== Leukosialin (Spn), Mus musculus ==

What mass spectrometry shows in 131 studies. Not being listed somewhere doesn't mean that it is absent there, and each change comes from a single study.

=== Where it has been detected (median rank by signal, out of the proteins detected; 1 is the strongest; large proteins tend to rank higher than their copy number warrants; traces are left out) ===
mast cells; no. 130 of 6600 (1 study)
femur; no. 400 of 6200 (1 study)
pelvis; no. 550 of 6100 (1 study)
blood basophils; no. 430 of 3700 (1 study)
γδT17 cells; no. 560 of 6100 (1 study)
forearm bone; no. 580 of 6400 (1 study)
leukemia stem cells; no. 600 of 6100 (2 studies, 520 to 670)
spinal cord macrophages; no. 760 of 8400 (1 study)
induced regulatory T cells; no. 620 of 3800 (1 study)
spleen T cells; no. 590 of 3300 (1 study)
naive CD8+ T cells; no. 720 of 4700 (2 studies, 420 to 1000)
lineage-negative bone marrow cells; no. 660 of 4000 (1 study)
peritoneal mast cells; no. 750 of 4700 (1 study)
thymus; no. 1000 of 7800 (3 studies, 810 to 1400)
T-cell blasts; no. 810 of 4100 (1 study)
CD4+ T cells; no. 980 of 6100 (9 studies, middle half 530 to 1900)
natural killer cells; no. 860 of 4600 (1 study)
splenic CD4+ T cells; no. 520 of 1700 (1 study)
cytotoxic T cells; no. 1000 of 6600 (5 studies, 750 to 1300)
CD8+ T cells; no. 1100 of 6600 (13 studies, middle half 700 to 1200)
bone marrow neutrophils; no. 840 of 4000 (3 studies, 740 to 1600)
blood progenitor cells; no. 1300 of 8300 (1 study)
Hoxb8-FL cells; no. 750 of 2600 (1 study)
bone marrow monocytes; no. 950 of 4100 (1 study)
hematopoietic progenitor cells; no. 1200 of 6600 (1 study)
calvaria; no. 1000 of 4600 (1 study)
Th2 cells; no. 1400 of 7200 (2 studies, 460 to 2300)
Hoxb8 progenitor cells; no. 1100 of 4800 (1 study)
AML cells; no. 1200 of 5600 (1 study)
fetal liver HSPCs; no. 1000 of 3800 (1 study)
CGR8 cells; no. 1400 of 6000 (1 study)
T cells; no. 1500 of 6100 (3 studies, 1200 to 2100)
synovial fluid; no. 830 of 2000 (1 study)
activated CD4+ T cells; no. 1300 of 4600 (2 studies, 860 to 1700)
naive CD4+ T cells; no. 1100 of 3500 (4 studies, 660 to 1900)
activated splenocytes; no. 1400 of 5000 (1 study)
hematopoietic stem cells; no. 770 of 1500 (3 studies, 480 to 1400)
spleen; no. 1700 of 6800 (10 studies, middle half 1600 to 2000)
bone marrow; no. 1400 of 4400 (4 studies, 970 to 2600)
Hoxb8-derived neutrophils; no. 1400 of 3900 (1 study)
bone marrow-derived dendritic cells; no. 1300 of 3200 (1 study)
lymph node T cells; no. 2300 of 7000 (1 study)
lung neutrophils; no. 1900 of 4000 (2 studies, 1500 to 2200)
bone marrow pro/pre-B cells; no. 1900 of 4200 (1 study)
Ba/F3 cells; no. 2100 of 4900 (3 studies, 1800 to 2900)
J774A.1 cells; no. 2400 of 5900 (1 study)
preMegE bone marrow progenitors; no. 2000 of 4200 (1 study)
lung; no. 2700 of 6800 (4 studies, 300 to 4800)
immortalized bone marrow-derived macrophages; no. 2600 of 5700 (2 studies, 1500 to 3600)
Th17 cells; no. 2700 of 6000 (1 study)
kidney glomerulus; no. 3300 of 8800 (1 study)
liver-recruited macrophages; no. 2500 of 4600 (1 study)
BMA3.1A7 cells; no. 3000 of 5500 (1 study)
blood myeloid cells; no. 3200 of 6000 (1 study)
RAW264.7 cells; no. 3000 of 4900 (1 study)
peritoneal exudate cells; no. 3000 of 4700 (1 study)
preCFU-E bone marrow progenitors; no. 3000 of 4400 (1 study)
splenic red pulp macrophages; no. 3600 of 6400 (1 study)
B cells; no. 3800 of 6800 (2 studies, 3800 to 3900)
bone marrow-derived macrophages; no. 3700 of 6300 (5 studies, 1500 to 4300)
bone marrow inflammatory monocytes; no. 3900 of 6700 (1 study)
IMG microglial cells; no. 5300 of 7700 (2 studies, 5100 to 5500)
colon; no. 5600 of 8200 (2 studies, 5200 to 6000)

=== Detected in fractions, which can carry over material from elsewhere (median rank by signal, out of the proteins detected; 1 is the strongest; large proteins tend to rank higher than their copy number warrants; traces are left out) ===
induced regulatory T cells, cell surface; no. 6 of 2400 (1 study)
T-cell blasts, exosomes; no. 12 of 3100 (1 study)
M1 myeloid leukemia cells, cell surface; no. 13 of 800 (1 study)
T-cell blasts, T-cell immunological synaptosomes; no. 35 of 3300 (1 study)
T cells, extracellular vesicles; no. 31 of 620 (1 study)
cytotoxic T cells, extracellular vesicles; no. 46 of 1100 (2 studies, 44 to 49)
splenic dendritic cells, plasma membrane; no. 310 of 1400 (1 study)
bone marrow, membranes; no. 820 of 8500 (1 study)
brain endothelial cells, extracellular vesicles; no. 980 of 4900 (1 study)
bone marrow neutrophils, neutrophil extracellular traps (Mus musculus with SFTS virus); no. 1000 of 4200 (1 study)
bone marrow neutrophils, neutrophil extracellular traps; no. 1100 of 4600 (1 study)
bone marrow, cytoplasm; no. 1800 of 7300 (1 study)

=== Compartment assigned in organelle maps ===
plasma membrane; E14TG2a cells

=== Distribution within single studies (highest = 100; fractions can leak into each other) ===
thymus 100, lung 61, spleen 55
bone marrow 100, spleen 43

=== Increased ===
TLR9 ligand added vs none, in wild-type B cells stimulated with anti-IgM and anti-CD40 — splenic CD23+ B cells from mice, purified and stimulated in vitro — 1.6× (n=4)
TLR9 ligand added vs none, in Rock1 knockout B cells stimulated with anti-IgM and anti-CD40 — splenic CD23+ B cells from mice, purified and stimulated in vitro — 1.8× (n=4)
anti-CD40 (40 h) vs naive — B cells purified from lymph nodes of adult C57BL/6 mice — 2× (n=3)
anti-IgM (40 h) vs naive — B cells purified from lymph nodes of adult C57BL/6 mice — 2.9× (n=3)
anti-IgM + anti-CD40 (40 h) vs naive — B cells purified from lymph nodes of adult C57BL/6 mice — 1.8× (n=3)
Zbed6 knockout vs wild type — C2C12 mouse myoblast cells — 3.6×
2iL to serum/LIF for 3 days vs 2iL — mouse E14Tg2a embryonic stem cells — quantified only in SL day 3 (n=3)
liver-specific Uox knockout vs control — kidney of mice with hepatocyte-specific Uox deletion and control mice — 1.7× (n=6)
IL-4 vs untreated — cultured primary mouse mast cells — 1.5× (n=4)
IgE and IL-4 vs untreated — cultured primary mouse mast cells — 1.8× (n=4)
osmotic stress (sucrose 450 mosm/L, 24 h) vs control medium, both mock transfected — mouse embryonic fibroblast (MEF) cells — 1.5× (n=5)
heat stress vs control — mouse RAW264.7 macrophage cells — 3.2× (n=3)
Pkp2 conditional knockout vs control — right ventricle of mice — 1.5× (n=5)
imiquimod with vehicle gel vs vehicle gel only — back skin of adult mice — 3.3× (n=6)

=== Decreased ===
trametinib plus nintedanib (7 days) vs untreated — secreted proteins in concentrated culture supernatant of mouse 9091 pancreatic cancer cells — 2.8× (n=3)
activated vs naive — primary B cells from mouse lymph nodes — 2.6× (n=3)
GATA-2 -77 enhancer mutant vs wild type — FACS-sorted blood progenitor cells from mice — 1.8× (n=3)
Compound 27 Elovl1 inhibitor (7 days) vs vehicle — membrane fraction of bone marrow cells from INR leukemic mice co-cultured with bone marrow endothelial cells — 2.1× (n=3)
CD3/CD28 activation for 48 h vs non-stimulated, empty vector — primary CD4+ T cells from mice transduced with an empty vector — 1.7× (n=4)
CD3/CD28 stimulation for 48 h vs not stimulated, Foxk1 knockout — CD8+ T cells from wild-type mice — 1.9× (n=4)
AML1-ETO-driven vs MLL-AF9-driven leukemia — leukemia stem cell-enriched GFP+Kit+ bone marrow cells from mice transplanted with LSK cells transduced with an oncogene — 2.1× (n=4)
LPS-induced acute lung injury vs saline control — lung tissue of adult male ICR mice — 1.7× (n=3)

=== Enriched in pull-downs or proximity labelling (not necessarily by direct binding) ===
CD5-OST pull-down vs wild-type control pull-down, not stimulated — Strep-Tactin pull-downs from short-term expanded primary CD4+ T cells of mice — 3.6× (n=3)
CD5-OST pull-down vs wild-type control pull-down, anti-CD3 and anti-CD4 stimulation for 30 s — Strep-Tactin pull-downs from short-term expanded primary CD4+ T cells of mice — 4.5× (n=3)
CD5-OST pull-down vs wild-type control pull-down, anti-CD3 and anti-CD4 stimulation for 120 s — Strep-Tactin pull-downs from short-term expanded primary CD4+ T cells of mice — 4.3× (n=3)
CD5-OST pull-down vs wild-type control pull-down, anti-CD3 and anti-CD4 stimulation for 300 s — Strep-Tactin pull-downs from short-term expanded primary CD4+ T cells of mice — 3.6× (n=3)
CD2-OST pull-down vs untagged wild-type control, non-stimulated — Strep-Tactin pull-downs from primary CD4+ T cells of mice — 2.6× (n=3)

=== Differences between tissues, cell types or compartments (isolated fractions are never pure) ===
lung vs kidney — Mus musculus — quantified only in lung (n=3)
sorted mast cells vs total peritoneal exudate cells — Mus musculus — 15× higher (n=6)
pDC vs cDC2 — Mus musculus — 2.4× higher (n=4)
preCFU-E vs preMegE, both wild type — Mus musculus — 2.4× lower (n=3)
TIS vs parental cell lysate — Mus musculus T-cell blasts — 61× higher (n=3)
exosomes vs parental cell lysate — Mus musculus T-cell blasts — 200× higher (n=3)
TIS vs parental cell lysate — Mus musculus T-cell blasts — 110× higher (n=3)
exosomes vs parental cell lysate — Mus musculus T-cell blasts — 36× higher (n=3)
thymus vs spleen — Mus musculus — 1.5× higher (n=3)

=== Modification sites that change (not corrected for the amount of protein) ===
S285 phosphorylation (P15702): quizartinib (24 h) vs untreated — mouse Ba/F3 cells expressing FLT3-ITD with the insertion in the juxtamembrane domain — 2.1× higher (n=4)
S312 phosphorylation (P15702): JAK2 V617F vs wild-type JAK2, both untreated — mouse Ba/F3 pro-B cells expressing JAK2 — 1.7× lower (n=4)
S328 phosphorylation (P15702): quizartinib (24 h) vs untreated — mouse Ba/F3 cells expressing FLT3-ITD with the insertion in the juxtamembrane domain — 1.9× higher (n=4)
S343 phosphorylation (P15702): JAK2 V617F vs wild-type JAK2, both untreated — mouse Ba/F3 pro-B cells expressing JAK2 — 1.7× lower (n=4)
S347 phosphorylation (P15702): JAK2 V617F vs wild-type JAK2, both untreated — mouse Ba/F3 pro-B cells expressing JAK2 — 1.8× lower (n=4)
S347 phosphorylation (P15702): Ybx1 shRNA knockdown vs non-targeting shRNA — mouse Ba/F3 pro-B cells expressing JAK2 V617F — 1.7× higher (n=4)
S357 phosphorylation (P15702): JAK2 V617F vs wild-type JAK2, both untreated — mouse Ba/F3 pro-B cells expressing JAK2 — 2.7× lower (n=4)
S357 phosphorylation (P15702): EPO vs untreated, wild-type JAK2 — mouse Ba/F3 pro-B cells expressing JAK2 — 3.6× lower (n=4)
S357 phosphorylation (P15702): ruxolitinib and EPO vs EPO alone, wild-type JAK2 — mouse Ba/F3 pro-B cells expressing JAK2 — 3.6× higher (n=4)
S371 phosphorylation (P15702): JAK2 V617F vs wild-type JAK2, both untreated — mouse Ba/F3 pro-B cells expressing JAK2 — 1.8× lower (n=4)
S371 phosphorylation (P15702): EPO vs untreated, wild-type JAK2 — mouse Ba/F3 pro-B cells expressing JAK2 — 1.6× lower (n=4)
S371 phosphorylation (P15702): ruxolitinib and EPO vs EPO alone, wild-type JAK2 — mouse Ba/F3 pro-B cells expressing JAK2 — 1.6× higher (n=4)
S394 phosphorylation (P15702): ruxolitinib and EPO vs EPO alone, wild-type JAK2 — mouse Ba/F3 pro-B cells expressing JAK2 — 1.6× lower (n=4)
S394 phosphorylation (P15702): MEK inhibitor vs DMSO — mouse Ba/F3 pro-B cells expressing JAK2 V617F — 1.7× lower (n=4)
S394 phosphorylation (P15702): Ybx1 shRNA knockdown vs non-targeting shRNA — mouse Ba/F3 pro-B cells expressing JAK2 V617F — 1.5× lower (n=4)
T333 phosphorylation (P15702): quizartinib (24 h) vs untreated — mouse Ba/F3 cells expressing FLT3-ITD with the insertion in the juxtamembrane domain — 4.3× lower (n=4)
T378 phosphorylation (P15702): JAK2 V617F vs wild-type JAK2, both untreated — mouse Ba/F3 pro-B cells expressing JAK2 — 1.7× lower (n=4)
T378 phosphorylation (P15702): quizartinib (24 h) vs untreated — mouse Ba/F3 cells expressing FLT3-ITD with the insertion in the juxtamembrane domain — 1.5× lower (n=4)